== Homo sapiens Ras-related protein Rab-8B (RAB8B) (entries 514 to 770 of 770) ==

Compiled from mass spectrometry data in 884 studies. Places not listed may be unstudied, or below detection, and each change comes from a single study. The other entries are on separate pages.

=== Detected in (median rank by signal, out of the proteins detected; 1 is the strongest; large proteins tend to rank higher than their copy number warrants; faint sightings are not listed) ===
- lymphoma cell lines	no. 5000 of 9100 (1 study)
- HT-29 cells	no. 4800 of 8600 (2 studies, 4700 to 4900)
- WM239A cells	no. 4400 of 7100 (1 study)
- SIG-M5 cells	no. 4000 of 5800 (1 study)
- renal proximal tubular epithelial cells (Homo sapiens with BK polyomavirus)	no. 4600 of 7500 (1 study)
- 1321N1 cells	no. 5500 of 11000 (1 study)
- SNU-C5 cells	no. 4800 of 8000 (1 study)
- SNU-C5 cells (Homo sapiens with Escherichia coli)	no. 5100 of 9100 (1 study)
- HUVEC-CS cells	no. 4100 of 5900 (1 study)
- colon goblet cells	no. 4400 of 6800 (1 study)
- NALM-6 cells	no. 4900 of 8100 (1 study)
- LS1034 cells	no. 4800 of 7900 (1 study)
- iPSC-derived astrocytes (Homo sapiens with JC polyomavirus)	no. 4700 of 7600 (1 study)
- mesangial cells	no. 4500 of 6800 (1 study)
- fibroblasts (Homo sapiens with Human betaherpesvirus 5)	no. 4600 of 6900 (1 study)
- OV81.2 cells	no. 4700 of 7200 (1 study)
- AsPC-1 cells	no. 4500 of 6700 (1 study)
- HFFF2 cells	no. 4500 of 6700 (1 study)
- iPSC-derived retinal pigment epithelium	no. 4800 of 7600 (1 study)
- urothelial cells	no. 4800 of 7500 (1 study)
- HEK293 Flp-In cells	no. 5100 of 8400 (1 study)
- HFFF-TERT fibroblasts (Homo sapiens with Human betaherpesvirus 5)	no. 4700 of 7000 (2 studies, 4300 to 5200)
- HFFF2 cells (Homo sapiens with Human betaherpesvirus 5)	no. 4700 of 6800 (1 study)
- 1BR3-hTERT cells	no. 5000 of 7400 (1 study)
- urothelial cells (Homo sapiens with BK polyomavirus)	no. 5000 of 7500 (1 study)
- lentoid bodies	no. 5500 of 8700 (1 study)
- JJN-3 cells	no. 5500 of 8400 (1 study)
- gastric cancer cell lines	no. 5200 of 7500 (1 study)
- mammary xenograft tumor (Homo sapiens with Mus musculus)	no. 5600 of 8100 (1 study)
- LS180 cells	no. 6500 of 11000 (1 study)

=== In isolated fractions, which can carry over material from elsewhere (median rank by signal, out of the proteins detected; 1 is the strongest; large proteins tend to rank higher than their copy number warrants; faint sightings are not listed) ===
- HEK293T cells, SEC61b-positive ER membrane vesicles	no. 40 of 1700 (1 study)
- MCF-12F cells, mitochondria	no. 59 of 2100 (1 study)
- THP-1 macrophages, lipid droplets	no. 57 of 1600 (1 study)
- activated naive B cells, organelles	no. 33 of 470 (1 study)
- T47D cells, mitochondria	no. 71 of 2100 (1 study)
- MDA-MB-231 cells, mitochondria	no. 74 of 2100 (1 study)
- C91/PL cells, virions (Homo sapiens with Human T-lymphotropic virus 1)	no. 110 of 2100 (1 study)
- ARPE-19 cells, late endosomes	no. 150 of 2400 (1 study)
- NCCIT cells, membranes	no. 190 of 3400 (1 study)
- HEK293T cells, REEP5-positive ER membrane vesicles	no. 200 of 3700 (1 study)
- ARPE-19 cells, early endosomes	no. 180 of 2600 (1 study)
- MOLM-13 cells, mitochondria	no. 160 of 2100 (1 study)
- P493-6 cells, membranes	no. 210 of 2700 (1 study)
- Jurkat cells, extracellular vesicles	no. 260 of 3100 (2 studies, 210 to 310)
- brain, extracellular vesicles	no. 240 of 2400 (2 studies, 140 to 340)
- T cells, extracellular vesicles	no. 120 of 560 (1 study)
- nasal epithelial cells, mucus	no. 340 of 4000 (1 study)
- ARPE-19 cells, extracellular vesicles	no. 240 of 1700 (1 study)
- bronchial epithelial cells, mucus	no. 360 of 4000 (1 study)
- amniotic fluid, extracellular vesicles	no. 350 of 3400 (1 study)
- KE-37 cells, centrosomes	no. 330 of 3000 (1 study)
- SUM159PT cells, lipid droplets	no. 150 of 620 (1 study)
- natural killer cells, extracellular vesicles	no. 160 of 700 (1 study)
- blood plasma, extracellular vesicles	no. 320 of 2200 (4 studies, 230 to 370)
- HEK293T cells, microsomes	no. 550 of 6400 (1 study)
- H69AR cells, membranes	no. 210 of 830 (1 study)
- regulatory T cells, extracellular vesicles	no. 220 of 840 (1 study)
- CD4+ T cells, extracellular vesicles	no. 260 of 1000 (1 study)
- kidney organoids, cellular fraction	no. 530 of 4100 (1 study)
- MDA-MB-231 cells, extracellular vesicles	no. 320 of 1500 (2 studies, 140 to 500)
- monocyte-derived macrophages, cell surface	no. 260 of 890 (1 study)
- MCF10A cells, extracellular vesicles	no. 420 of 2100 (1 study)
- MRC-5 cells, membranes	no. 400 of 1800 (2 studies, 130 to 680)
- glioblastoma cells, mitochondria-associated membranes	no. 890 of 7500 (1 study)
- virions (Zaire ebolavirus with Homo sapiens)	no. 620 of 3300 (1 study)
- NBL-S cells, plasma membrane	no. 780 of 4800 (1 study)
- iPSC-derived astrocytes, extracellular vesicles (Homo sapiens with JC polyomavirus)	no. 690 of 3600 (1 study)
- brain white matter, myelin	no. 790 of 4600 (1 study)
- fetal cortex cerebroids, insoluble extracellular matrix fraction	no. 600 of 2500 (1 study)
- iPSC-derived astrocytes, extracellular vesicles	no. 740 of 3600 (1 study)
- ascites, extracellular vesicles	no. 680 of 2900 (1 study)
- lung, soluble fraction	no. 610 of 2300 (1 study)
- A549 cells, late endosomes (Homo sapiens with Influenza A virus)	no. 1100 of 7200 (1 study)
- IMR-90 cells, soluble fraction	no. 1100 of 7100 (1 study)
- angular gyrus, sarkosyl-insoluble fraction	no. 850 of 4000 (1 study)
- IMR-5 cells, plasma membrane	no. 920 of 4500 (1 study)
- NB-EBC1 cells, plasma membrane	no. 980 of 5000 (1 study)
- A549 cells, early endosomes (Homo sapiens with Influenza A virus)	no. 1200 of 7400 (1 study)
- Huh7 cells, cytoplasm	no. 1200 of 5700 (1 study)
- myoblasts, membranes	no. 890 of 3000 (1 study)
- iPSC-derived cardiac fibroblast matrix, decellularized extracellular matrix	no. 1300 of 5700 (1 study)
- rhabdomyosarcoma cells, membranes	no. 990 of 3300 (1 study)
- MDA-MB-231 cells, membranes	no. 1200 of 4300 (1 study)
- neuroblastoma xenograft, plasma membrane	no. 1200 of 4300 (1 study)
- SH-SY5Y cells, plasma membrane	no. 1300 of 4600 (1 study)
- fibroblasts, organelles	no. 1700 of 6700 (1 study)
- fibroblasts, organelles (Homo sapiens with Murine respirovirus)	no. 1800 of 6700 (1 study)
- IMR-90 cells, insoluble fraction	no. 1900 of 7300 (1 study)

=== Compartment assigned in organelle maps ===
- plasma membrane	U2OS cells, Flp-In 293 cells, fibroblasts, liver, HEK293 cells, iNeurons, CFBE41o- cells

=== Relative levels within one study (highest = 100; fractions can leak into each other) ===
- biliary tract cancer cell lines 100, thyroid cancer cells 96, pleura cancer cell lines 93, liver cancer cell lines 78, down to large intestine cancer cell lines 39
- hCMEC/D3 cells plasma membrane 100, hCMEC/D3 cells crude membranes 66, HBMEC/ciB cells plasma membrane 66, HBMEC/ciB cells crude membranes 45
- CAL-51 cells 100, SUM149PT cells 99, HCC1143 cells 66, BT-20 cells 64, down to HCC1419 cells 31
- MDA-MB-231 cells 100, MDA-MB-453 cells 41, BT-549 cells 40, SUM185PE cells 38, down to HCC1599 cells 26
- Kupffer cells 100, liver sinusoidal endothelial cells 13, hepatocytes 3, hepatic stellate cells 1
- SD-1 cells 100, SET-2 cells 94, KG-1a cells 81, KG-1 cells 74, down to EOL-1 cells 21
- TALL-104 cells 100, COG-LL-317 cells 67, MOLT-13 cells 56, CCRF-SB cells 56, down to TANOUE cells 23
- COR-L24 cells 100, SU.86.86 cells 53, TT cells 33, KYSE-270 cells 30
- Jurkat cells 100, SK-N-AS cells 35, HEK293T cells 13, CAL-33 cells 8
- Huh7 cells 100, SNU-387 cells 45, Hep3B cells 40, PH5CH hepatocytes 22, down to HuH-1 cells 11
- LPS141 cells 100, Jurkat cells 83, SK-MEL-2 cells 64, SK-MEL-147 cells 32, down to MCF7 cells 15
- Huh7 cells 100, SNU-387 cells 45, Hep3B cells 40, PH5CH-LTm cells 26, down to HuH-1 cells 12
- GIN31 cells membranes 100, GIN8 cells membranes 54, GIN28 cells membranes 50, astrocytes membranes 46
- fractions of HEK293T cells: REEP5-positive ER membrane vesicles 100, microsomes 31, whole 12
- fractions of HEK293T cells: SEC61b-positive ER membrane vesicles 100, microsomes 41, whole 16

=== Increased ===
- 6 Gy irradiation (48 h) vs untreated, in PBRM1 knockout cells, in human 1BR3-hTERT immortalized fibroblasts: 1.3-fold (n=2)
- CR-1-31-B (10 nM, 36 h) vs DMSO, in human A375 melanoma cells: 1.8-fold (n=4)
- NS1 G184R vs NS1 G184 virus (dsRNA-binding mutant, F103/M106 background), in human A549 cells: 1.5-fold (n=6)
- 3D culture vs 2D adherent culture, control shGFP cells, in human A673 Ewing sarcoma cells: 1.3-fold (n=3)
- EBV infection (4 days) vs uninfected, in primary B cells isolated from human peripheral blood and cultured: 1.4-fold (n=3)
- EBV infection (7 days) vs uninfected, in primary B cells isolated from human peripheral blood and cultured: 1.6-fold (n=3)
- EBV infection (14 days) vs uninfected, in primary B cells isolated from human peripheral blood and cultured: 1.4-fold (n=3)
- SARS-CoV infection vs mock, both vehicle-treated, in primary normal human bronchial epithelial cells (NHBE) grown in culture: 1.5-fold (n=6)
- SARS-CoV-2 infection vs mock, both vehicle-treated, in primary normal human bronchial epithelial cells (NHBE) grown in culture: 1.6-fold (n=6)
- hESC-macrophage engraftment vs no macrophages, day 3, in engineered cardiac microtissues from human embryonic stem cell-derived cardiomyocytes and fibroblasts: 2.4-fold (n=7)
- 48 h after BCR stimulation vs before stimulation, in primary chronic lymphocytic leukemia B cells from peripheral blood of patients, cultured ex vivo: 1.7-fold (n=6)
- cortical organoids (IDMA medium) vs undifferentiated iPSCs, in 10-week cortical organoids differentiated from human induced pluripotent stem cells vs human induced pluripotent stem cells (UCLiOO017-A-1 line): 1.9-fold (n=3)
- cortical organoids (BrainPhys medium) vs undifferentiated iPSCs, in 10-week cortical organoids differentiated from human induced pluripotent stem cells vs human induced pluripotent stem cells (UCLiOO017-A-1 line): 2.5-fold (n=3)
- DAP5 shRNA knockdown vs non-targeting shRNA, in human H9 embryonic stem cells grown on Matrigel after passage on mouse feeder fibroblasts: 1.5-fold (n=4)
- orthochromatic stage vs polychromatophilic stage, in FACS-sorted erythroid cells from in vitro differentiation of human CD34+ hematopoietic stem and progenitor cells: 1.5-fold (n=4)
- 5 µM FRB44 vs untreated, in patient-derived GNS166 glioma stem cells cultured as adherent neural stem cell cultures: 2.2-fold (n=4)
- HBO1 overexpression vs empty vector, in human HEK293T cells: quantified only in HBO1 overexpression (n=3)
- chronic heat stress 39 °C for 4 days vs 37 °C, wild type, in human HEK293T cells: 1.6-fold (n=3)
- 14 days on 2D polystyrene vs day 0, in CD34-positive hematopoietic stem cells from mobilized peripheral blood of healthy donors, expanded in vitro: 1.9-fold (n=4)
- 14 days on 3D PDMS scaffolds vs day 0, in CD34-positive hematopoietic stem cells from mobilized peripheral blood of healthy donors, expanded in vitro: 2-fold (n=4)
- day 11 vs day 7 of culture, in human hematopoietic stem cells cultured ex vivo: quantified only in Day 11 (n=4)
- serum-free substitute vs fetal bovine serum at seeding, 1 week culture, in 3D spheroids of primary human hepatocytes: 1.8-fold (n=4)
- sodium butyrate (0.5 mM, 5 days) vs undifferentiated, in human HL-60 clone 15 cells: 1.8-fold (n=4)
- sodium butyrate plus IL-5 (5 days) vs undifferentiated, in human HL-60 clone 15 cells: 1.9-fold (n=4)
- PSTK knockout vs wild type, in human HT-1080 cells: 2.1-fold (n=5)
- Ngn2-induced neurons (18 days) vs hiPSCs, in human hiPSC-derived Ngn2-induced neurons vs human hiPSCs: 4.1-fold (n=2)
- differentiation time point 10 vs time point 1, in human iPSC-derived NGN2-induced glutamatergic neurons: 2.9-fold (n=2)
- day 1 vs day 0 of neuronal differentiation, in H9 human embryonic stem cells differentiating into induced neurons by NGN2 induction: 2.7-fold (n=2)
- day 2 vs day 0 of neuronal differentiation, in H9 human embryonic stem cells differentiating into induced neurons by NGN2 induction: 5.5-fold (n=2)
- day 4 vs day 0 of neuronal differentiation, in H9 human embryonic stem cells differentiating into induced neurons by NGN2 induction: 4.9-fold (n=2)
- day 6 vs day 0 of neuronal differentiation, in H9 human embryonic stem cells differentiating into induced neurons by NGN2 induction: 5.6-fold (n=2); this study has 3 more such comparisons
- 9 days of differentiation vs undifferentiated iPSCs, in human iPSC-derived NGN2-induced glial-free excitatory neurons (igNeurons) differentiated from iPSCs: 2.1-fold (n=3)
- day 40 neurons vs undifferentiated iPSCs, in human iPSC-derived NGN2-induced glial-free excitatory neurons (igNeurons) differentiated from iPSCs: 2.8-fold (n=3)
- day 7 of neuronal induction vs undifferentiated iPSCs, in human iPSC-derived cells carrying doxycycline-inducible NGN2, cultured feeder-free: 2.9-fold (n=3)
- day 14 of neuronal induction vs undifferentiated iPSCs, in human iPSC-derived cells carrying doxycycline-inducible NGN2, cultured feeder-free: 3.8-fold (n=3)
- day 3 of neuronal differentiation vs undifferentiated iPSCs, in human KOLF2.1J iPSCs differentiated into neurons in culture: 2.9-fold (n=5)
- day 7 of neuronal differentiation vs undifferentiated iPSCs, in human KOLF2.1J iPSCs differentiated into neurons in culture: 4.6-fold (n=5)
- day 10 of neuronal differentiation vs undifferentiated iPSCs, in human KOLF2.1J iPSCs differentiated into neurons in culture: 3.4-fold (n=5)
- day 14 of neuronal differentiation vs undifferentiated iPSCs, in human KOLF2.1J iPSCs differentiated into neurons in culture: 5-fold (n=5); this study has 2 more such comparisons
- day 5 vs day 0 of doxycycline-induced NGN3 differentiation, in human NGN3-inducible iPSC-derived neurons (NGN3m line) differentiated in culture: quantified only in Day 5 (n=3)
- CTL019 CAR-T cells (3 days) vs no CAR-T cells, non-targeting control, in human JeKo-1 mantle cell lymphoma cells with CRISPR activation: 2.1-fold (n=3)
- PMA vs untreated, in SNORD127-inactivated cells, in human K562 cells with SNORD127 gene inactivated: 2.3-fold (n=3)
- PMA vs untreated, in SNORD98-inactivated cells, in human K562 cells with SNORD98 gene inactivated: 1.5-fold (n=4)
- MYLIP knockdown vs non-targeting control, in lysosomes isolated by Lyso-IP from human K562 CRISPRi cells (total lysosomal extract): 1.3-fold (n=3)
- severe alcohol-related hepatitis vs healthy liver, in RIPA-soluble protein fraction of human liver tissue: 2.4-fold (n=11)
- severe alcohol-related hepatitis vs alcohol-related cirrhosis, in RIPA-soluble protein fraction of human liver tissue: 1.6-fold (n=12)
- compound T (48 h) vs DMSO, in human LNCaP cells: 1.5-fold (n=3)
- day 15 of differentiation vs day 0, wild type, in human LUHMES cells differentiated towards neurons in culture: 4.7-fold (n=3)
- long-term estrogen-deprived (LTED) vs parental, both serum-starved and unstimulated, in human MCF7 breast cancer cells: 1.9-fold (n=3)
- long-term estrogen-deprived (LTED) cells in their own estrogen-free medium vs parental cells in normal medium, in human MCF7 breast cancer cells: 1.7-fold (n=3)
- long-term estrogen deprivation vs parental regular medium, in human MCF7 breast cancer cells: 1.7-fold (n=3)
- NEDD4 siRNA knockdown vs control siRNA, in human MDA-MB-231 breast cancer cells: 1.3-fold (n=3)
- palbociclib (7 days) vs DMSO, in serum-containing medium, in human MDA-MB-231 breast cancer cells: 1.4-fold (n=2)
- palbociclib (7 days) vs DMSO, serum-free medium for the last 24 h, in human MDA-MB-231 breast cancer cells: 1.4-fold (n=3)
- MDA-MB-231 triple-negative breast cancer cells vs non-tumorigenic MCF-10A cells, in human MDA-MB-231 breast cancer cells vs human MCF-10A breast epithelial cells: 3-fold (n=9)
- WEHI-092 (6 h) vs DMSO, in human MDA-MB-231 breast cancer cells: 1.5-fold (n=5)
- E14 (1 µM, 18 h) vs DMSO, in human MM.1S multiple myeloma cells: 2.1-fold (n=4)
- crenolanib plus HPI-1 combination vs DMSO control, in human MOLM-14 acute myeloid leukemia cells: 1.3-fold (n=3)
- neural progenitor cells vs pluripotent stem cells, in neural progenitor cells differentiated from human induced pluripotent stem cells vs human induced pluripotent stem cells: 2.3-fold (n=6)
- day 21 neural stem cells vs day 0 iPSCs, in 3D neural stem cell spheroids derived from human SBAD2 iPSCs by neural induction vs human SBAD2 induced pluripotent stem cells: quantified only in D21 control (n=5)
- RMC-7977 (168 h) vs DMSO, in human PANC-1 pancreatic cancer cells: 1.9-fold (n=3)
- pancreatoblastoma vs normal, in formalin-fixed paraffin-embedded pancreas tissue from people: 1.7-fold (n=9)
- pancreatic ductal adenocarcinoma vs normal, in formalin-fixed paraffin-embedded pancreas tissue from people: 2.2-fold (n=9)
- 500 nM brequinar (7 days) vs DMSO, in human PaTu-8902 pancreatic cancer cells: 1.5-fold (n=3)
- 5 uM brequinar (7 days) vs DMSO, in human PaTu-8902 pancreatic cancer cells: 1.4-fold (n=3)
- 5 uM brequinar (24 h) vs DMSO, in human PaTu-8988T pancreatic cancer cells: 1.3-fold (n=3)
- ZNF217 knockout vs wild type, in human RC-K8 lymphoma cell clones: 1.5-fold (n=4)
- doxycycline-induced EWSR1-FLI1 knockdown vs untreated, in human RD-ES Ewing sarcoma cells with doxycycline-inducible EWSR1-FLI1 shRNA: 1.5-fold (n=3)
- day 8 vs day 0 of neuronal induction, 2D culture, in human ReNcell neural stem cells differentiated into neurons: 1.7-fold (n=2)
- day 3 vs day 0 of neuronal induction, 3D culture, in human ReNcell neural stem cells differentiated into neurons: 1.7-fold (n=2)
- day 8 vs day 0 of neuronal induction, 3D culture, in human ReNcell neural stem cells differentiated into neurons: 2.1-fold (n=2)
- day 18 vs day 0 of neuronal induction, 3D culture, in human ReNcell neural stem cells differentiated into neurons: 2.4-fold (n=2)
- enlarged cells vs contact-inhibited cells, both in palbociclib for 6 days, in human RPE1 cells arrested in G1 with palbociclib: 1.3-fold (n=3)
- CTCF degradation by IAA (48 h) vs untreated, in human SEM B-cell acute lymphoblastic leukemia cells carrying an auxin-inducible degron on CTCF: 1.4-fold (n=3)
- 10 µM TBBPA vs DMSO (8 days), in in vitro differentiated human SGBS adipocytes: 1.6-fold (n=4)
- differentiated vs undifferentiated, wild type, in human SH-SY5Y neuroblastoma cells: 1.9-fold (n=3)
- retinoic acid in 10% FBS for 6 days vs undifferentiated, in human SH-SY5Y neuroblastoma cells: 3.4-fold (n=3)
- retinoic acid then retinoic acid plus TPA in 10% FBS for 6 days vs undifferentiated, in human SH-SY5Y neuroblastoma cells: 1.9-fold (n=3)
- retinoic acid in 3% FBS for 6 days vs undifferentiated, in human SH-SY5Y neuroblastoma cells: 2.3-fold (n=3)
- periprosthetic joint infection vs non-infectious arthroplasty failure, in sonicate fluid from arthroplasty components removed at revision surgery from people: 3.1-fold (n=24)
- 4 days vs 0 min of differentiation, in human pluripotent stem cells differentiating into cerebral organoids: 1.6-fold (n=4)
- 8 days vs 0 min of differentiation, in human pluripotent stem cells differentiating into cerebral organoids: 1.9-fold (n=4)
- DOT1L inhibitor plus EZH2 inhibitor vs DMSO, in human SU-DHL-6 diffuse large B cell lymphoma cells: 1.7-fold (n=4)
- MZ1-resistant vs parental, in human SUM159 breast cancer cells: 2-fold (n=4)
- interferon alpha (10 ng/mL, 16 h) vs untreated, in human THP-1 monocytic cells: 1.4-fold (n=3)
- TNF plus cycloheximide (4 h) vs before treatment, in culture supernatant of human THP-1 cells: 6.1-fold (n=4)
- TNF plus cycloheximide (24 h) vs before treatment, in culture supernatant of human THP-1 cells: 2.9-fold (n=4)
- PMA-differentiated M0 macrophages vs undifferentiated THP-1 monocytes, in PMA-differentiated human THP-1 macrophages vs human THP-1 cells: 2-fold (n=3)
- 2% DMSO vs N2B27 medium without DMSO, in human naive pluripotent stem cells differentiated in 2D culture toward trophectoderm: 1.6-fold
- prostratin vs untreated, in human U1 promonocytic cells latently infected with HIV-1: 1.4-fold (n=3)
- DON plus prostratin vs untreated, in human U1 promonocytic cells latently infected with HIV-1: 1.4-fold (n=3)
- etoposide-resistant WERI-ETOR vs parental WERI-RB1, in human WERI-RB1 retinoblastoma cells: 1.9-fold (n=5)

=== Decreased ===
- 22Rv1 prostate cancer cells vs benign RWPE-1 cells, both in MEM, in human 22Rv1 prostate cancer cells vs human RWPE-1 benign prostate epithelial cells: 1.9-fold (n=3)
- adrenocortical tumour vs normal adrenal tissue, in adrenal gland tissue from children: 1.8-fold (n=32)
- osteogenic induction for 14 days vs growth medium (day 0), mock control cells, in human ASC/TERT1 adipose-derived mesenchymal stem cells carrying an empty vector: 1.5-fold (n=3)
- 24 h after induction vs uninduced, both DMSO vehicle, in chromatin fraction of human BLaER1 cells: 2.1-fold (n=3)
- colorectal cancer tumor vs adjacent normal tissue, in colon tissue from colorectal cancer patients: 1.6-fold (n=45)
- neurons vs neural progenitor cells, in cortical neurons differentiated from human induced pluripotent stem cells vs neural progenitor cells differentiated from human induced pluripotent stem cells: 1.8-fold (n=6)
- YRDC knockdown vs control knockdown, both in high threonine medium, in human GSC456 glioblastoma stem cells: 1.7-fold (n=4)
- FLAG-UPF3A overexpression vs wild type, in human HEK293 cells: quantified only in wild type (n=4)
- iPSC 201B7 vs parental dermal fibroblasts, in human induced pluripotent stem cells 201B7 vs human dermal fibroblasts HDF1388 in culture: 1.6-fold (n=3)
- JC polyomavirus infection (day 21) vs mock infection, in small extracellular vesicles from the supernatant of human iPSC-derived astrocytes: 1.5-fold (n=4)
- day 60 vs day 5 of maturation, cTnC D65A mutant, in human iPSC-derived cardiomyocytes: 2.9-fold (n=3)
- RNF19B activation vs non-targeting control, both after CTL019 CAR-T cells, in human JeKo-1 mantle cell lymphoma cells with CRISPR activation: 1.6-fold (n=3)
- chronic BRAF-inhibitor resistant vs parental, both DMSO-treated, in human K029A melanoma cells: 1.8-fold (n=3)
- differentiation day 3 (72 h) vs proliferating myoblasts (day -1), in immortalized human KM155C25 skeletal muscle satellite cells: 1.3-fold (n=3)
- differentiation day 4 (96 h) vs proliferating myoblasts (day -1), in immortalized human KM155C25 skeletal muscle satellite cells: 1.6-fold (n=3)
- lung tumor vs normal tumor-adjacent tissue, in lung tissue of non-small cell lung cancer patients: 1.7-fold (n=25)
- tamoxifen-resistant (TAMR) vs parental, both serum-starved and unstimulated, in human MCF7 breast cancer cells: 1.6-fold (n=3)
- baicalein vs control, both stimulated with TGF-β1, in human MRC-5 lung fibroblast cells: 2-fold (n=3)
- day 10 vs day 1 of differentiation, with IGF1, in primary human myotubes differentiated in culture from skeletal muscle myoblasts in serum-free medium: 1.7-fold (n=4)
- ATG9A knockout vs sgGAL4 control, in cell surface proteins of human OVCAR-8 ovarian cancer cells: quantified only in Control (n=3)
- KSFM vs MEM culture medium in RWPE-1 cells, in human RWPE-1 benign prostate epithelial cells: 1.6-fold (n=3)
- reconditioning with whole blood vs decellularized, in tissue-engineered human veins: 1.5-fold (n=15)

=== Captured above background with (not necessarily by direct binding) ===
- nanoparticle set A enrichment vs no nanoparticles, in human cerebrospinal fluid peptides in the flow-through of mixed-mode anion exchange glycopeptide enrichment: quantified only in Nanoparticle A (n=2)
- mEGFP-STXBP5 VAMP-like domain pull-down vs mEGFP alone, in GFP-nanobody pull-downs from human endothelial cells expressing mEGFP-tagged proteins: 2.1-fold (n=3)
- TOMM22-FLAG pull-down vs empty vector pull-down, both after tBu-PhoX crosslinking, in anti-FLAG pull-downs from mitochondria of human HEK293T cells: quantified only in TOMM22-FLAG crosslinked (n=5)
- StcE E447D pull-down vs unenriched lysate, in StcE E447D mucin pull-downs from human K562 leukemia cell lysate vs human K562 leukemia cell lysate: 17-fold (n=3)

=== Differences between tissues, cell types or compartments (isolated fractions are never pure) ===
- primary adipocytes vs stromal vascular fraction, in Homo sapiens: 1.6-fold lower (n=7)
- density fraction 4 (endo-lysosomal-enriched EVs) vs fraction 1 (plasma membrane-enriched EVs), in extracellular vesicles isolated by density gradient from postmortem brain tissue of individuals with Alzheimer's disease: 1.5-fold lower (n=8)
- density fraction 7 (mitochondria-enriched EVs) vs fraction 4 (endo-lysosomal-enriched EVs), in extracellular vesicles isolated by density gradient from postmortem brain tissue of individuals with Alzheimer's disease: 2.3-fold lower (n=8)
- density fraction 8 vs fraction 1, in extracellular vesicles isolated by density gradient from postmortem brain tissue of individuals with Alzheimer's disease: 2.2-fold lower (n=5)
- immune-enriched vs tumor-enriched cellular neighborhood, in archival FFPE triple-negative breast cancer tissue, laser-microdissected cellular neighborhoods: 4-fold higher (n=4)
- cancer-associated fibroblasts vs cancer cell lines, in Homo sapiens: 2.7-fold higher (n=3)
- P1 subpopulation vs unfractionated bulk sEVs, in Homo sapiens cardiac progenitor cells extracellular vesicles: 3.6-fold higher (n=4)
- membrane/organelle fraction vs cytosol, resting cells, in Homo sapiens CD4+ T cells: 3.5-fold higher (n=3)
- epithelium overlying fibroblastic foci vs IPF alveoli, in laser-capture microdissected formalin-fixed lung tissue from humans: 2.3-fold lower (n=11)
- FOXJ1-positive vs FOXJ1-negative epithelium, in laser-microdissected epithelial cells from human fallopian tube lesions and high-grade serous carcinoma: 1.7-fold lower (n=25)
- fibroblasts vs iPSCs, in Homo sapiens: 1.4-fold higher (n=3)
- nuclear vs cytoplasmic fraction, mock-infected, in Homo sapiens foreskin fibroblasts: 2.6-fold lower (n=3)
- microsomes vs cell lysate, in human HEK293T cells expressing cleavable epitope-tagged REEP5: 2.5-fold higher (n=3)
- microsomes vs cell lysate, in human HEK293T cells expressing cleavable epitope-tagged SEC61b: 2.4-fold higher (n=3)
- HepG2 cells vs PH5CH hepatocytes, in Homo sapiens: 1.8-fold lower (n=3)
- HLE cells vs PH5CH hepatocytes, in Homo sapiens: 1.6-fold lower (n=3)
- HT-29 cells vs iPSCs, in Homo sapiens: 7.8-fold lower (n=3)
- Huh-7 Lunet hepatoma cells vs HEK293 cells, in Homo sapiens: quantified only in Huh-7 Lunet (n=4)
- hiPS cells vs HEK293 cells, both carrying inducible KRAB-dCas9, in Homo sapiens: 4.1-fold higher (n=3)
- neurites vs somata, wild-type ZNF804A, in Homo sapiens iPSC-derived cortical neurons: 2-fold higher (n=5)
- 30,000 g pellet vs 10,000 g pellet, in extracellular vesicles from conditioned medium of human Jurkat cells: 1.8-fold higher (n=3)
- 100,000 g pellet vs 10,000 g pellet, in extracellular vesicles from conditioned medium of human Jurkat cells: 2.4-fold higher (n=3)
- monocytes vs CD8+ T cells, in Homo sapiens: 1.9-fold higher (n=4)
- extracellular vesicle fraction vs soluble factor fraction, in serum-free conditioned medium of human MRC5 lung fibroblasts: 7.7-fold higher (n=5)
- hSYN1::dTomato+ neurons vs SOX2::EGFP+ progenitors at day 40, in Homo sapiens: 1.4-fold lower (n=3)
- hSYN1::dTomato+ neurons vs SOX2::EGFP+ progenitors at day 60, in Homo sapiens: 1.7-fold lower (n=3)
- RKO cells vs iPSCs, in Homo sapiens: 1.6-fold lower (n=3)
- fibroblast-like synoviocytes vs mesenchymal stromal cells, in Homo sapiens: 1.8-fold higher (n=5)

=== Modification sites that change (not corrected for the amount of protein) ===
- S180 phosphorylation (Q92930): carboplatin vs untreated, control siRNA, in human 59M ovarian cancer cells: 66-fold higher (n=4)
- S180 phosphorylation (Q92930): CT45 siRNA vs control siRNA, carboplatin, in human 59M ovarian cancer cells: quantified only in siCtrl carboplatin (n=4)
- S182 phosphorylation (Q92930): SARS-CoV-2 infection (24 h) vs mock, in human A549-ACE2 cells: 1.5-fold higher (n=3)
- S182 phosphorylation (Q92930): 30 min anti-IgM stimulation vs unstimulated, both with DMSO solvent, in human BL-2 Burkitt lymphoma cells: 1.3-fold higher (n=2)
- S182 phosphorylation (Q92930): 8 days vs 0 min of differentiation, in human pluripotent stem cells differentiating into cerebral organoids: 1.5-fold higher (n=4)
- T164 phosphorylation (Q92930): kinase-dead DYRK1A(K188R)-SFB vs wild-type DYRK1A-SFB overexpression, in human RPE-1 retinal pigment epithelial cells: 1.5-fold lower (n=4)
- Y5 phosphorylation (Q92930): pancreatic tumor vs non-tumor tissue, in human pancreatic tissue: 3.5-fold lower (n=15)